Title: Fatty acid composition of liver from vehicle-treated CAR knockout mice at 48 hours

This material is liver taken from young adult male mice lacking the constitutive androstane receptor (CAR, encoded by Nr1i3), 48 hours after an intraperitoneal vehicle injection. CAR is a xenobiotic-sensing nuclear receptor that also regulates hepatic energy and lipid metabolism. In the wider study it is activated by the agonist TCPOBOP, and these untreated knockouts serve as controls. Fatty acids and cholesterol were profiled by GC-MS.

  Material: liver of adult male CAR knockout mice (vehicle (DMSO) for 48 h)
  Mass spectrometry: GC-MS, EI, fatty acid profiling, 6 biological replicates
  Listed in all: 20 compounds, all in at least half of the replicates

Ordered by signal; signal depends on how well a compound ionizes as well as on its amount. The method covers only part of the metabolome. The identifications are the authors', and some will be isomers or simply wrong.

Palmitic acid; Stearic acid; FA 20:4; FA 22:6; Oleic acid; FA 18:1; FA 20:3; Cholesterol; FA 20:5; FA 16:1; FA 22:0; FA 15:0; FA 22:4; FA 24:0; FA 17:0; Arachidic acid; FA 20:1; FA 20:2; FA 23:0.
FA 18:3: detected in 5 of 6.

The saturated fatty acids palmitate and stearate dominate. They are followed by an 18:2 species (most likely linoleic acid), arachidonic acid, DHA and oleic acid, a pattern characteristic of hepatic phospholipid and triglyceride acyl chains. Less abundant species include odd-chain 15:0 and 17:0 and very-long-chain saturates such as 22:0 and 24:0.